**Proteins in extracellular vesicle-enriched fractions released from uninfected young rabbit brain tissue (rows 1–229 of 1608)**

Young New Zealand White rabbits were injected intracerebrally with PBS as uninfected controls for a model of tuberculous meningitis, and their brains were collected 21 days later. The brains were minced and incubated in Neurobasal medium for a day so that cells released extracellular vesicles (EVs). The medium was then cleared by centrifugation and filtration and separated by size-exclusion chromatography. The resulting EV-enriched fractions are not pure vesicles and can also hold lipoproteins, soluble protein complexes and material released from damaged cells.

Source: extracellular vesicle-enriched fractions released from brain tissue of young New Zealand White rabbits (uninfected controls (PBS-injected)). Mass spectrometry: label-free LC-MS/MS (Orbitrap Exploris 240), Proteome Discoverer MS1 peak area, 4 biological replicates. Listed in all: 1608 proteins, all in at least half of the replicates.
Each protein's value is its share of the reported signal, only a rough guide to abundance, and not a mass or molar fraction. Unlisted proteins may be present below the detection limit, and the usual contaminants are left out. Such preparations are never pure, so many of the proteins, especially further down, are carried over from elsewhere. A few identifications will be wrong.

* Spectrin alpha, non-erythrocytic 1 (SPTAN1): 10%
* Spectrin beta chain (SPTBN1): 6%
* Clathrin heavy chain (CLTC): 3%
* Dihydropyrimidinase-related protein 2 (DPYSL2): 2.7%
* Actin, cytoplasmic 1 (ACTB): 2.5%
* Glial fibrillary acidic protein (GFAP): 2.4%
* Tubulin beta chain (TUBB2A): 2.2%
* Heat shock protein HSP 90-alpha (HSP90AA1): 1.5%
* Pyruvate kinase PKM (PKM): 1.3%
* Transitional endoplasmic reticulum ATPase (VCP): 1.2%
* Contactin-1 (CNTN1): 1.2%
* Heat shock cognate 71 kDa protein (HSPA8): 1.1%
* Glyceraldehyde-3-phosphate dehydrogenase (GAPDH): 1.1%
* Tubulin alpha chain (TUBA1B): 1.1%
* Tenascin R (TNR): 1%
* Fructose-bisphosphate aldolase (ALDOC): 1%
* 14-3-3 protein epsilon (YWHAE): 1%
* Glutamine synthetase (GLUL): 0.98%
* Dihydropyrimidinase like 3 (DPYSL3): 0.95%
* Heat shock protein HSP 90-beta (HSP90AB1): 0.91%
* Vimentin (VIM): 0.88%
* Creatine kinase B-type (CKB): 0.74%
* protein-tyrosine-phosphatase (PTPRZ1): 0.72%
* Fructose-bisphosphate aldolase A (ALDOA): 0.7%
* Neurofilament medium polypeptide (G1TPK8): 0.6%
* Alpha-actinin-1 (ACTN1): 0.58%
* Albumin (ALB): 0.57%
* Spectrin beta, non-erythrocytic 1 (A0A5F9C4N0): 0.56%
* 14-3-3 protein zeta/delta (YWHAZ): 0.55%
* T-complex protein 1 subunit epsilon (CCT5): 0.53%
* Brevican (BCAN): 0.52%
* T-complex protein 1 subunit theta (CCT8): 0.5%
* Peptidyl-prolyl cis-trans isomerase A (PPIA): 0.47%
* Syntaxin-binding protein 1 (STXBP1): 0.47%
* Dihydropyrimidinase like 5 (DPYSL5): 0.47%
* Neuronal cell adhesion molecule (NRCAM): 0.45%
* L-lactate dehydrogenase (LDHB): 0.45%
* Alpha-1,4 glucan phosphorylase (PYGB): 0.44%
* Internexin neuronal intermediate filament protein alpha (INA): 0.43%
* Phosphoglycerate kinase (LOC100348124): 0.41%
* Ubiquitin carboxyl-terminal hydrolase (UCHL1): 0.4%
* Microtubule actin crosslinking factor 1 (MACF1): 0.39%
* Microtubule associated protein 1B (MAP1B): 0.37%
* T-complex protein 1 subunit alpha (B2ZDY6): 0.37%
* Spectrin beta chain (SPTBN2): 0.37%
* T-complex protein 1 subunit beta (CCT2): 0.37%
* AP complex subunit beta (AP2B1): 0.36%
* Cullin-associated NEDD8-dissociated protein 1 (CAND1): 0.36%
* phosphopyruvate hydratase (ENO1): 0.36%
* Rab GDP dissociation inhibitor (GDI1): 0.36%
* Neurofilament light polypeptide (NEFL): 0.33%
* Glutamate dehydrogenase (GLUD1): 0.33%
* Calmodulin (CALM): 0.32%
* Interleukin enhancer binding factor 3 (ILF3): 0.31%
* Amidohydrolase-related domain-containing protein (G1TVI6): 0.3%
* phosphopyruvate hydratase (ENO2): 0.29%
* L-lactate dehydrogenase A chain (LDHA): 0.29%
* H(+)-transporting two-sector ATPase (ATP6V1A): 0.29%
* T-complex protein 1 subunit gamma (CCT3): 0.28%
* Tubulin beta chain (TUBB4A): 0.28%
* Microtubule-associated protein 1A (Predicted) (MAP1A): 0.25%
* Neurocan (NCAN): 0.25%
* Ankyrin 2 (ANK2): 0.24%
* AP-2 complex subunit alpha (AP2A1): 0.24%
* 14-3-3 protein theta (YWHAQ): 0.24%
* Elongation factor 2 (EEF2): 0.24%
* AP-2 complex subunit mu (AP2M1): 0.23%
* Elongation factor 1-alpha 2 (EEF1A2): 0.23%
* T-complex protein 1 subunit zeta (CCT6): 0.23%
* Early endosome antigen 1 (EEA1): 0.22%
* Heat shock protein 105 kDa (HSPH1): 0.22%
* Tropomyosin alpha-1 chain (TPM1): 0.22%
* Neural cell adhesion molecule 1 (NCAM1): 0.22%
* Dynactin subunit 1 (DCTN1): 0.21%
* Hyaluronan and proteoglycan link protein 1 (HAPLN1): 0.21%
* Tripeptidyl-peptidase 2 (TPP2): 0.21%
* Versican core protein (VCAN): 0.21%
* Dystonin (DST): 0.21%
* Peroxiredoxin-1 (PRDX1): 0.21%
* T-complex protein 1 subunit eta (B6V9S8): 0.2%
* Cytoplasmic FMR1-interacting protein (CYFIP2): 0.2%
* Tyrosine 3-monooxygenase/tryptophan 5-monooxygenase activation protein eta (YWHAH): 0.2%
* Glucose-6-phosphate isomerase (GPI): 0.2%
* Serine/threonine-protein phosphatase (Q8HZN0): 0.19%
* Triosephosphate isomerase (TPI1): 0.19%
* Proteasome subunit alpha type (PSMA1): 0.19%
* Hepatocyte growth factor receptor (MET): 0.18%
* Heat shock protein family A (Hsp70) member 4 (HSPA4): 0.18%
* Aminopeptidase (NPEPPS): 0.18%
* Malate dehydrogenase (MDH1): 0.18%
* Proteasome subunit beta (PSMB5): 0.18%
* UTP--glucose-1-phosphate uridylyltransferase (UGP2): 0.17%
* Dynactin subunit 2 (DCTN2): 0.17%
* T-complex protein 1 subunit delta (CCT4): 0.17%
* Protein phosphatase 2 scaffold subunit Aalpha (PPP2R1A): 0.17%
* Interleukin enhancer binding factor 2 (ILF2): 0.16%
* Tubulin beta chain (TUBB3): 0.16%
* glutathione transferase (GSTP1): 0.16%
* Septin (SEPTIN11): 0.16%
* Actin, alpha skeletal muscle (ACTA1): 0.16%
* Vacuolar proton pump subunit B (ATP6V1B2): 0.16%
* Alpha-2-macroglobulin (A2M): 0.15%
* Proteasome subunit alpha type (PSMA6): 0.15%
* 14-3-3 protein gamma (YWHAG): 0.15%
* Nck-associated protein 1 (NCKAP1): 0.15%
* Proteasome subunit beta (PSMB1): 0.15%
* Histone H4 (A0A5F9CGP0): 0.15%
* Tenascin C (TNC): 0.15%
* Proteasome subunit alpha type-3 (PSMA3): 0.15%
* Stress-induced-phosphoprotein 1 (STIP1): 0.14%
* Mitogen-activated protein kinase 1 (MAPK1): 0.14%
* Spectrin beta chain (SPTB): 0.14%
* Rap1 GTPase-GDP dissociation stimulator 1 (RAP1GDS1): 0.14%
* Actinin alpha 2 (ACTN2): 0.14%
* Actinin alpha 4 (ACTN4): 0.14%
* Casein kinase II subunit alpha (CSNK2A1): 0.14%
* Adducin 1 (ADD1): 0.14%
* Neuromodulin (GAP43): 0.13%
* Proteasome subunit alpha type (PSMA5): 0.13%
* Guanine deaminase (GDA): 0.13%
* Cofilin-1 (A0A5F9C8D3): 0.13%
* Neurofascin (NFASC): 0.13%
* Acetyltransferase component of pyruvate dehydrogenase complex (DLAT): 0.13%
* Aspartate aminotransferase (GOT1): 0.13%
* Ribose-phosphate pyrophosphokinase 1 (PRPS1): 0.13%
* Clathrin light chain (CLTA): 0.12%
* ADP-ribosylation factor (LOC100357065): 0.12%
* F-actin-capping protein subunit beta (CAPZB): 0.12%
* Vesicle-fusing ATPase (NSF): 0.12%
* 10-formyltetrahydrofolate dehydrogenase (ALDH1L1): 0.12%
* Tubulin alpha chain (TUBA4A): 0.12%
* 1-phosphatidylinositol 4,5-bisphosphate phosphodiesterase (PLCB1): 0.12%
* Dihydropyrimidinase like 4 (DPYSL4): 0.12%
* Transketolase (TKT): 0.11%
* 14-3-3 protein beta/alpha (YWHAB): 0.11%
* Elongation factor 1-gamma (EEF1G): 0.11%
* Clathrin light chain (CLTB): 0.11%
* Neurofilament heavy (NEFH): 0.11%
* Nucleophosmin (NPM1): 0.11%
* ATP-dependent 6-phosphofructokinase (PFKP): 0.11%
* Cell adhesion molecule L1 like (CHL1): 0.11%
* Aconitate hydratase, mitochondrial (ACO2): 0.11%
* Arp2/3 complex 34 kDa subunit (ARPC2): 0.11%
* Secernin 1 (SCRN1): 0.11%
* Ubiquitin-like modifier-activating enzyme 1 (UBA1): 0.11%
* Protein kinase cAMP-dependent type II regulatory subunit beta (PRKAR2B): 0.1%
* Heterogeneous nuclear ribonucleoprotein C (HNRNPC): 0.1%
* Aspartyl aminopeptidase (DNPEP): 0.1%
* Neurochondrin (NCDN): 0.1%
* Myristoylated alanine-rich C-kinase substrate (MARCKS): 0.1%
* Proteasome subunit beta (PSMB2): 0.1%
* Proteasome subunit alpha type (PSMA4): 0.1%
* Lamin A/C (LMNA): 0.1%
* Synaptosome associated protein 91 (SNAP91): 0.1%
* Adenylyl cyclase-associated protein (CAP1): 0.1%
* Purine rich element binding protein A (PURA): 0.1%
* Isocitrate dehydrogenase (IDH2): 0.099%
* Alpha-centractin (ACTR1A): 0.096%
* Nucleolin (NCL): 0.096%
* Adenosylhomocysteinase (AHCY): 0.096%
* Dihydrolipoyllysine-residue succinyltransferase component of 2-oxoglutarate dehydrogenase complex, mitochondrial (DLST): 0.095%
* Dynamin 1 (DNM1): 0.094%
* Proteasome subunit alpha type (PSMA2): 0.094%
* Karyopherin subunit beta 1 (KPNB1): 0.093%
* Small ribosomal subunit protein eS25 (RPS25): 0.093%
* Malate dehydrogenase (MDH2): 0.092%
* Proteasome subunit beta (PSMB4): 0.091%
* Nucleoside diphosphate kinase (NME1): 0.091%
* phosphoinositide 5-phosphatase (SYNJ1): 0.091%
* acetyl-CoA C-acetyltransferase (ACAT2): 0.09%
* Oligodendrocyte myelin glycoprotein (OMG): 0.089%
* Actin-related protein 2/3 complex subunit (ARPC1A): 0.088%
* 60 kDa heat shock protein, mitochondrial (HSPD1): 0.088%
* Apolipoprotein E (D5G340): 0.088%
* Eukaryotic initiation factor 4A-II (EIF4A2): 0.086%
* F-actin-capping protein subunit alpha-2 (CAPZA2): 0.086%
* Protein kinase C and casein kinase substrate in neurons protein 1 (PACSIN1): 0.085%
* Ferritin (G1T6Q8): 0.084%
* Proteasome 20S subunit alpha 8 (PSMA8): 0.084%
* Gelsolin (GSN): 0.083%
* Tubulin beta chain (TUBB): 0.08%
* Chromosome 1 open reading frame 43 (C1orf43): 0.078%
* Protein phosphatase 3 regulatory subunit B, alpha (PPP3R1): 0.078%
* Phosphoglucomutase 2 like 1 (PGM2L1): 0.078%
* Elongation factor 1-alpha 1 (EEF1A1): 0.078%
* Heat shock protein family A (Hsp70) member 4 like (HSPA4L): 0.077%
* COP9 signalosome complex subunit 6 (COPS6): 0.077%
* ATP-dependent 6-phosphofructokinase (PFKM): 0.077%
* Brain abundant membrane attached signal protein 1 (BASP1): 0.077%
* Microtubule-associated protein (MAP2): 0.076%
* Catenin beta-1 (CTNNB1): 0.075%
* phosphoglycerate mutase (2,3-diphosphoglycerate-dependent) (G1SPF5): 0.074%
* V-type proton ATPase subunit E 1 (ATP6V1E1): 0.074%
* Actin-related protein 3 (ACTR3): 0.074%
* Major vault protein (MVP): 0.074%
* Heterogeneous nuclear ribonucleoprotein K (HNRNPK): 0.074%
* Acyl-CoA thioesterase 7 (ACOT7): 0.074%
* Catenin alpha-2 (CTNNA2): 0.074%
* COP9 signalosome complex subunit 4 (COPS4): 0.073%
* COP9 signalosome complex subunit 2 (COPS2): 0.072%
* Adducin 2 (ADD2): 0.072%
* Nuclear mitotic apparatus protein 1 (NUMA1): 0.071%
* AMP deaminase (AMPD2): 0.071%
* STI1 domain-containing protein (ST13): 0.07%
* Protein S100 (S100B): 0.07%
* Vesicle amine transport 1 like (VAT1L): 0.069%
* V-type proton ATPase subunit a (ATP6V0A1): 0.069%
* Sodium/potassium-transporting ATPase subunit alpha (ATP1A3): 0.068%
* Talin 2 (TLN2): 0.067%
* Platelet-activating factor acetylhydrolase IB subunit alpha (PAFAH1B1): 0.067%
* non-specific serine/threonine protein kinase (ROCK2): 0.066%
* WD repeat domain 1 (WDR1): 0.066%
* Actin-related protein 2 (ACTR2): 0.066%
* Adducin 3 (ADD3): 0.066%
* Proteasome subunit beta (PSMB3): 0.065%
* Galectin (LGALS1): 0.065%
* Adenylate kinase isoenzyme 1 (AK1): 0.064%
* Hypoxanthine phosphoribosyltransferase (HPRT): 0.063%
* SH3 domain containing GRB2 like 2, endophilin A1 (SH3GL2): 0.062%
* Peroxiredoxin-6 (PRDX6): 0.062%
* DNA damage-binding protein 1 (DDB1): 0.061%
* V-type proton ATPase subunit C (ATP6V1C1): 0.059%
* Dual specificity mitogen-activated protein kinase kinase 1 (MAP2K1): 0.059%
* 40S ribosomal protein S4 (RPS4X): 0.059%
* Neuronal membrane glycoprotein M6-a (GPM6A): 0.058%
* Casein kinase II subunit beta (CSNK2B): 0.058%
* Amphiphysin (AMPH): 0.057%
* Ras-related protein Rab-3 (RAB3C): 0.057%
* D-3-phosphoglycerate dehydrogenase (PHGDH): 0.056%

Spectrins and clathrin heavy chain lead the list, alongside neuronal proteins such as DPYSL2, neurofilament medium chain, internexin and STXBP1, astrocyte proteins such as GFAP, glutamine synthetase and aldolase C, and brain extracellular matrix components such as tenascin R, brevican and PTPRZ1. Hemoglobin chains and albumin most likely come from blood retained in the brain tissue rather than from brain cells. Values are each protein's percentage share of the total signal in the sample, not absolute amounts.